ftsZ – Cell division protein FtsZ, Mycobacterium tuberculosis [P9WN95]

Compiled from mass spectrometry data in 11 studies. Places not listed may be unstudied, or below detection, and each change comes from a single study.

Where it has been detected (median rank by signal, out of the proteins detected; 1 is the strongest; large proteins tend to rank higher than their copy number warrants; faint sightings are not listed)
• cultured cells	#490 of 2000 (11 studies, middle half 310 to 660)

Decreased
• Mycobacterium tuberculosis H37Rv cultured in Middlebrook 7H9 broth | DETA/NO (20 h) vs untreated | 3.3-fold (n=3)
• cell lysate of Mycobacterium tuberculosis clinical isolate S169 cultures | acid stress pH 4.5 vs pH 6.5 | 3.7-fold (n=3)